## Usp35, Ubiquitin-specific peptidase 35 in Mus musculus

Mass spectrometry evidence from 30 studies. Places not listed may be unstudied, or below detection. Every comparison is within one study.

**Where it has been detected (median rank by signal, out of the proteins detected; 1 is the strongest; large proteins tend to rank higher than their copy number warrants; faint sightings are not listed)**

• glomeruli; no. 1200 of 9700 (1 study)
• gonadal white adipocytes; no. 1400 of 7600 (1 study)
• cortex; no. 1600 of 6700 (1 study)
• pancreatic islets; no. 2600 of 7200 (2 studies, 2000 to 3200)
• full-grown oocytes; no. 2500 of 4200 (1 study)
• cerebral cortex; no. 3600 of 7900 (2 studies, 3000 to 4300)
• brain; no. 3500 of 7400 (7 studies, 3200 to 5500)
• MIN6 cells; no. 3800 of 8300 (1 study)
• midbrain; no. 3500 of 5100 (1 study)
• thymus; no. 4400 of 8000 (1 study)
• mini-oocytes; no. 3900 of 6000 (1 study)
• hippocampus; no. 4400 of 7500 (4 studies, 1500 to 5100)
• thalamus; no. 5000 of 8800 (1 study)
• striatum; no. 4300 of 6500 (2 studies, 3500 to 5200)
• spinal cord stem cell cultures; no. 4900 of 7700 (1 study)
• primary neurons; no. 5700 of 9200 (1 study)
• liver; no. 6900 of 11000 (1 study)
• kidney; no. 7100 of 11000 (1 study)

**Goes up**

• LPS (10 ng/ml, 24 h) vs untreated, in bone marrow-derived macrophages differentiated in vitro with M-CSF from C57BL/6J mice: 4.4-fold (n=4)
• 4 weeks vs 1 week of age, in brain of C57BL/6J mice: 1.5-fold (n=9)
• postnatal day 15 vs day 10, in oocytes isolated from mouse ovaries: 2.5-fold (n=6)

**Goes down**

• LPS plus dexamethasone vs LPS alone (24 h), in bone marrow-derived macrophages differentiated in vitro with M-CSF from C57BL/6J mice: 5.4-fold (n=4)
• 4F mini-oocytes (day 21) vs in vivo fully grown oocytes, in oocyte-like cells (mini-oocytes) induced in culture from mouse embryonic stem cells vs fully grown oocytes collected from ovaries of mice: 2.6-fold (n=3)
• 8F mini-oocytes (day 21) vs in vivo fully grown oocytes, in oocyte-like cells (mini-oocytes) induced in culture from mouse embryonic stem cells vs fully grown oocytes collected from ovaries of mice: 1.7-fold (n=3)
• postnatal day 21 vs day 15, in oocytes isolated from mouse ovaries: 2.8-fold (n=6)

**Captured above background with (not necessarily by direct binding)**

• Homer1 intrabody-TurboID vs control TurboID, in biotinylated proteins captured from hippocampal CA1 pyramidal neurons of mice: 4.9-fold (n=4)

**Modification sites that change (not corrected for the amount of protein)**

• S929 phosphorylation (M0QWN7): JAK2 V617F vs wild-type JAK2, both untreated, in mouse Ba/F3 pro-B cells expressing JAK2: 2.5-fold lower (n=4)
• S929 phosphorylation (M0QWN7): EPO vs untreated, wild-type JAK2, in mouse Ba/F3 pro-B cells expressing JAK2: 2-fold higher (n=4)
• S929 phosphorylation (M0QWN7): ruxolitinib and EPO vs EPO alone, wild-type JAK2, in mouse Ba/F3 pro-B cells expressing JAK2: 2.7-fold lower (n=4)
• S929 phosphorylation (M0QWN7): 4OHT induction of cRAF-ErT2 (2 h) vs non-induced, both with DMSO, in Erk1-knockout, Erk2-null mouse embryonic stem cells expressing analogue-sensitive Erk2 Q103A and inducible cRAF-ErT2: 1.4-fold higher (n=3)
• S929 phosphorylation (M0QWN7): 32 °C vs 37 °C, both in 350 mOsm/l medium, in quiescent primary lung fibroblasts from mice, grown to confluence in culture: 2.2-fold higher (n=2)
• T738 phosphorylation (M0QWN7): 32 °C vs 37 °C, both in 350 mOsm/l medium, in quiescent primary lung fibroblasts from mice, grown to confluence in culture: 2.6-fold higher (n=2)